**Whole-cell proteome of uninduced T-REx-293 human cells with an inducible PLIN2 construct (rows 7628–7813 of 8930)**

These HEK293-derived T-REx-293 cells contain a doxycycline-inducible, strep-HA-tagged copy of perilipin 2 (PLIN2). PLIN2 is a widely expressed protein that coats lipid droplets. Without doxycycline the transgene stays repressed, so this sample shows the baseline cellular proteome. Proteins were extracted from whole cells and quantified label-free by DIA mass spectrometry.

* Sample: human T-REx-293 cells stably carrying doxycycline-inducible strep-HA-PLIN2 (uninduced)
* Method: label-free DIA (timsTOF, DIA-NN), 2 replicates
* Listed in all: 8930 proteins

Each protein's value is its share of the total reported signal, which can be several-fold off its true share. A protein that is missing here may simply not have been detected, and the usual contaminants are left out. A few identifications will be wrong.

7628. FAT1 – Protocadherin Fat 1: 8.8 ppm
7629. TSEN15 – tRNA-splicing endonuclease subunit Sen15: 8.8 ppm
7630. ZNF195 – Zinc finger protein 195: 8.8 ppm
7631. BTBD9 – BTB/POZ domain-containing protein 9: 8.8 ppm
7632. SPRY1 – Protein sprouty homolog 1: 8.8 ppm
7633. FOSB – Protein FosB: 8.8 ppm
7634. ARHGAP45 – Rho GTPase-activating protein 45: 8.8 ppm
7635. DLX1 – Homeobox protein DLX-1: 8.8 ppm
7636. CRYBG1 – Beta/gamma crystallin domain-containing protein 1: 8.8 ppm
7637. WIPF3 – WAS/WASL-interacting protein family member 3: 8.8 ppm
7638. CHST12 – Carbohydrate sulfotransferase 12: 8.8 ppm
7639. RXRA – Retinoic acid receptor RXR-alpha: 8.8 ppm
7640. FAAH – Fatty-acid amide hydrolase 1: 8.8 ppm
7641. CDH6 – Cadherin-6: 8.8 ppm
7642. BCL9 – B-cell CLL/lymphoma 9 protein: 8.8 ppm
7643. ITPKB – Inositol-trisphosphate 3-kinase B: 8.7 ppm
7644. LRRC42 – Leucine-rich repeat-containing protein 42: 8.7 ppm
7645. PDE4D – 3',5'-cyclic-AMP phosphodiesterase 4D: 8.7 ppm
7646. ACOX3 – Peroxisomal acyl-coenzyme A oxidase 3: 8.7 ppm
7647. CA12 – Carbonic anhydrase 12: 8.7 ppm
7648. NT5E – 5'-nucleotidase: 8.7 ppm
7649. RPL22L1 – Ribosomal protein eL22-like: 8.7 ppm
7650. BNIP3 – BCL2/adenovirus E1B 19 kDa protein-interacting protein 3: 8.7 ppm
7651. SAGE1 – Sarcoma antigen 1: 8.7 ppm
7652. SRGAP1 – SLIT-ROBO Rho GTPase-activating protein 1: 8.7 ppm
7653. DTWD2 – tRNA-uridine aminocarboxypropyltransferase 2: 8.7 ppm
7654. ACSS2 – Acetyl-coenzyme A synthetase, cytoplasmic: 8.7 ppm
7655. ENTPD7 – Ectonucleoside triphosphate diphosphohydrolase 7: 8.7 ppm
7656. NUDT2 – Bis(5'-nucleosyl)-tetraphosphatase [asymmetrical]: 8.7 ppm
7657. STON2 – Stonin-2: 8.7 ppm
7658. FAM118A – Protein FAM118A: 8.7 ppm
7659. TLN2 – Talin-2: 8.7 ppm
7660. KIT – Mast/stem cell growth factor receptor Kit: 8.6 ppm
7661. GCH1 – GTP cyclohydrolase 1: 8.6 ppm
7662. GCHFR – GTP cyclohydrolase 1 feedback regulatory protein: 8.6 ppm
7663. RPP25 – Ribonuclease P protein subunit p25: 8.6 ppm
7664. ZNF16 – Zinc finger protein 16: 8.6 ppm
7665. CAPN15 – Calpain-15: 8.6 ppm
7666. GRAMD4 – GRAM domain-containing protein 4: 8.6 ppm
7667. ZBTB2 – Zinc finger and BTB domain-containing protein 2: 8.6 ppm
7668. NDOR1 – NADPH-dependent diflavin oxidoreductase 1: 8.6 ppm
7669. LGR4 – Leucine-rich repeat-containing G-protein coupled receptor 4: 8.6 ppm
7670. ZNF234 – Zinc finger protein 234: 8.6 ppm
7671. TRIM38 – E3 ubiquitin-protein ligase TRIM38: 8.6 ppm
7672. WNT5A – Protein Wnt-5a: 8.6 ppm
7673. DOCK2 – Dedicator of cytokinesis protein 2: 8.6 ppm
7674. ST6GALNAC3 – Alpha-N-acetylgalactosaminide alpha-2,6-sialyltransferase 3: 8.6 ppm
7675. UBR3 – E3 ubiquitin-protein ligase UBR3: 8.6 ppm
7676. ADAM22 – Disintegrin and metalloproteinase domain-containing protein 22: 8.6 ppm
7677. HES1 – Transcription factor HES-1: 8.6 ppm
7678. ABCG2 – Broad substrate specificity ATP-binding cassette transporter ABCG2: 8.6 ppm
7679. FAM221A – Protein FAM221A: 8.6 ppm
7680. FGD4 – FYVE, RhoGEF and PH domain-containing protein 4: 8.6 ppm
7681. TMEM131L – Transmembrane protein 131-like: 8.6 ppm
7682. JUNB – Transcription factor JunB: 8.6 ppm
7683. CSPP1 – Centrosome and spindle pole-associated protein 1: 8.6 ppm
7684. NAA38 – N-alpha-acetyltransferase 38, NatC auxiliary subunit: 8.6 ppm
7685. AEN – Apoptosis-enhancing nuclease: 8.6 ppm
7686. MLLT6 – Protein AF-17: 8.5 ppm
7687. MARVELD1 – MARVEL domain-containing protein 1: 8.5 ppm
7688. SYNJ2 – Synaptojanin-2: 8.5 ppm
7689. ZMIZ2/ZMIZ1 – Zinc finger MIZ domain-containing protein 2: 8.5 ppm
7690. AXIN1 – Axin-1: 8.5 ppm
7691. SERAC1 – Protein SERAC1: 8.5 ppm
7692. DCLRE1A – DNA cross-link repair 1A protein: 8.5 ppm
7693. USP4 – Ubiquitin carboxyl-terminal hydrolase 4: 8.5 ppm
7694. TEX30 – Testis-expressed protein 30: 8.5 ppm
7695. FGFR1 – Fibroblast growth factor receptor 1: 8.5 ppm
7696. NFIL3 – Nuclear factor interleukin-3-regulated protein: 8.5 ppm
7697. ARHGAP23 – Rho GTPase-activating protein 23: 8.5 ppm
7698. IRAK4 – Interleukin-1 receptor-associated kinase 4: 8.5 ppm
7699. ZKSCAN4 – Zinc finger protein with KRAB and SCAN domains 4: 8.5 ppm
7700. DOLK – Dolichol kinase: 8.5 ppm
7701. STK35 – Serine/threonine-protein kinase 35: 8.5 ppm
7702. RIPK4 – Receptor-interacting serine/threonine-protein kinase 4: 8.5 ppm
7703. ELF2 – ETS-related transcription factor Elf-2: 8.5 ppm
7704. PLEKHG4 – Puratrophin-1: 8.5 ppm
7705. TCEANC2 – Transcription elongation factor A N-terminal and central domain-containing protein 2: 8.4 ppm
7706. SYTL4 – Synaptotagmin-like protein 4: 8.4 ppm
7707. SIAH1 – E3 ubiquitin-protein ligase SIAH1: 8.4 ppm
7708. SEMA4C – Semaphorin-4C: 8.4 ppm
7709. WDR25 – WD repeat-containing protein 25: 8.4 ppm
7710. BBC3 – Bcl-2-binding component 3, isoforms 1/2: 8.4 ppm
7711. IQCJ-SCHIP1 – IQCJ-SCHIP1 readthrough transcript protein: 8.4 ppm
7712. HIPK2 – Homeodomain-interacting protein kinase 2: 8.4 ppm
7713. SIX4 – Homeobox protein SIX4: 8.4 ppm
7714. IL1A – Interleukin-1 alpha: 8.4 ppm
7715. SNAPC3 – snRNA-activating protein complex subunit 3: 8.4 ppm
7716. SLC25A36 – Solute carrier family 25 member 36: 8.4 ppm
7717. APOBEC3C – DNA dC->dU-editing enzyme APOBEC-3C: 8.4 ppm
7718. BRSK2 – Serine/threonine-protein kinase BRSK2: 8.4 ppm
7719. TMEM163 – Transmembrane protein 163: 8.4 ppm
7720. CXCR4 – C-X-C chemokine receptor type 4: 8.4 ppm
7721. ANKRD13B – Ankyrin repeat domain-containing protein 13B: 8.4 ppm
7722. DTX3L – E3 ubiquitin-protein ligase DTX3L: 8.4 ppm
7723. HID1 – Protein HID1: 8.4 ppm
7724. CLK4 – Dual specificity protein kinase CLK4: 8.4 ppm
7725. CCDC90B – Coiled-coil domain-containing protein 90B, mitochondrial: 8.4 ppm
7726. RBM20 – RNA-binding protein 20: 8.4 ppm
7727. ABCC10 – ATP-binding cassette sub-family C member 10: 8.4 ppm
7728. EIF2AK1 – Eukaryotic translation initiation factor 2-alpha kinase 1: 8.4 ppm
7729. TRIM14 – Tripartite motif-containing protein 14: 8.3 ppm
7730. SPRYD3 – SPRY domain-containing protein 3: 8.3 ppm
7731. SP140L – Nuclear body protein SP140-like protein: 8.3 ppm
7732. RCAN3 – Calcipressin-3: 8.3 ppm
7733. TC2N – Tandem C2 domains nuclear protein: 8.3 ppm
7734. EIF4EBP1 – Eukaryotic translation initiation factor 4E-binding protein 1: 8.3 ppm
7735. COL2A1 – Collagen alpha-1(II) chain: 8.3 ppm
7736. MTHFSD – Methenyltetrahydrofolate synthase domain-containing protein: 8.3 ppm
7737. TMEM248 – Transmembrane protein 248: 8.3 ppm
7738. PRMT9 – Protein arginine N-methyltransferase 9: 8.3 ppm
7739. METTL18 – Histidine protein methyltransferase 1 homolog: 8.3 ppm
7740. RIOK3 – Serine/threonine-protein kinase RIO3: 8.3 ppm
7741. SAP30L – Histone deacetylase complex subunit SAP30L: 8.3 ppm
7742. MINDY4 – Probable ubiquitin carboxyl-terminal hydrolase MINDY-4: 8.3 ppm
7743. ZNF791 – Zinc finger protein 791: 8.3 ppm
7744. SLC35G2 – Solute carrier family 35 member G2: 8.3 ppm
7745. LAMB2 – Laminin subunit beta-2: 8.3 ppm
7746. RBL1 – Retinoblastoma-like protein 1: 8.3 ppm
7747. RAB43 – Ras-related protein Rab-43: 8.3 ppm
7748. KCTD17 – BTB/POZ domain-containing protein KCTD17: 8.3 ppm
7749. COQ4 – Ubiquinone biosynthesis protein COQ4 homolog, mitochondrial: 8.3 ppm
7750. ATF3 – Cyclic AMP-dependent transcription factor ATF-3: 8.3 ppm
7751. SLC19A2 – Thiamine transporter 1: 8.3 ppm
7752. MBTD1 – MBT domain-containing protein 1: 8.3 ppm
7753. PTPN6 – Tyrosine-protein phosphatase non-receptor type 6: 8.3 ppm
7754. TMEM147 – BOS complex subunit TMEM147: 8.3 ppm
7755. DRAM2 – DNA damage-regulated autophagy modulator protein 2: 8.3 ppm
7756. GJC1 – Gap junction gamma-1 protein: 8.3 ppm
7757. LCP2 – Lymphocyte cytosolic protein 2: 8.2 ppm
7758. UNC5C – Netrin receptor UNC5C: 8.2 ppm
7759. KLC3 – Kinesin light chain 3: 8.2 ppm
7760. TSPAN14 – Tetraspanin-14: 8.2 ppm
7761. SLC67A1 – Solute carrier family 67 member A1: 8.2 ppm
7762. ZRANB1 – Ubiquitin thioesterase ZRANB1: 8.2 ppm
7763. HJURP – Holliday junction recognition protein: 8.2 ppm
7764. BRMS1 – Breast cancer metastasis-suppressor 1: 8.2 ppm
7765. SERPINE2 – Glia-derived nexin: 8.2 ppm
7766. CTIF – CBP80/20-dependent translation initiation factor: 8.2 ppm
7767. IKZF3 – Zinc finger protein Aiolos: 8.2 ppm
7768. FANCE – Fanconi anemia group E protein: 8.2 ppm
7769. LRRC14 – Leucine-rich repeat-containing protein 14: 8.2 ppm
7770. C16orf87 – UPF0547 protein C16orf87: 8.2 ppm
7771. MOCS1 – Molybdenum cofactor biosynthesis protein 1: 8.2 ppm
7772. BORCS7 – BLOC-1-related complex subunit 7: 8.2 ppm
7773. PIK3C2B – Phosphatidylinositol 4-phosphate 3-kinase C2 domain-containing subunit beta: 8.2 ppm
7774. RAB28 – Ras-related protein Rab-28: 8.2 ppm
7775. APBA2 – Amyloid-beta A4 precursor protein-binding family A member 2: 8.2 ppm
7776. TCTN2 – Tectonic-2: 8.2 ppm
7777. TSPAN31 – Tetraspanin-31: 8.2 ppm
7778. NOVA1 – RNA-binding protein Nova-1: 8.2 ppm
7779. NQO2 – Ribosyldihydronicotinamide dehydrogenase [quinone]: 8.2 ppm
7780. RASSF7 – Ras association domain-containing protein 7: 8.2 ppm
7781. SHB – SH2 domain-containing adapter protein B: 8.2 ppm
7782. TIFA – TRAF-interacting protein with FHA domain-containing protein A: 8.1 ppm
7783. SPHK2 – Sphingosine kinase 2: 8.1 ppm
7784. GBA2 – Non-lysosomal glucosylceramidase: 8.1 ppm
7785. ZNF268 – Zinc finger protein 268: 8.1 ppm
7786. SZT2 – KICSTOR complex protein SZT2: 8.1 ppm
7787. ZFP30 – Zinc finger protein 30 homolog: 8.1 ppm
7788. PRKAB2 – 5'-AMP-activated protein kinase subunit beta-2: 8.1 ppm
7789. DIXDC1 – Dixin: 8.1 ppm
7790. BTRC – F-box/WD repeat-containing protein 1A: 8.1 ppm
7791. APOBEC3D/APOBEC3B – DNA dC->dU-editing enzyme APOBEC-3D: 8.1 ppm
7792. TSPAN33 – Tetraspanin-33: 8.1 ppm
7793. MGAT4B – Alpha-1,3-mannosyl-glycoprotein 4-beta-N-acetylglucosaminyltransferase B: 8.1 ppm
7794. SOX9 – Transcription factor SOX-9: 8.1 ppm
7795. TPCN1 – Two pore channel protein 1: 8.1 ppm
7796. DNAL4 – Dynein axonemal light chain 4: 8.1 ppm
7797. SLC6A9 – Sodium- and chloride-dependent glycine transporter 1: 8.1 ppm
7798. IMPA2 – Inositol monophosphatase 2: 8.1 ppm
7799. ZNF845 – Zinc finger protein 845: 8.1 ppm
7800. KIF13A – Kinesin-like protein KIF13A: 8.1 ppm
7801. KLHL14 – Kelch-like protein 14: 8.1 ppm
7802. CACNB2 – Voltage-dependent L-type calcium channel subunit beta-2: 8.1 ppm
7803. MLH3 – DNA mismatch repair protein Mlh3: 8.1 ppm
7804. CYBRD1 – Plasma membrane ascorbate-dependent reductase CYBRD1: 8 ppm
7805. PPFIA3 – Liprin-alpha-3: 8 ppm
7806. NAXD – ATP-dependent (S)-NAD(P)H-hydrate dehydratase: 8 ppm
7807. NAB1 – NGFI-A-binding protein 1: 8 ppm
7808. PJA1 – E3 ubiquitin-protein ligase Praja-1: 8 ppm
7809. SHROOM3 – Protein Shroom3: 8 ppm
7810. ACTL8 – Actin-like protein 8: 8 ppm
7811. FANCM – Fanconi anemia group M protein: 8 ppm
7812. DNAJC18 – DnaJ homolog subfamily C member 18: 8 ppm
7813. ABCC2 – ATP-binding cassette sub-family C member 2: 8 ppm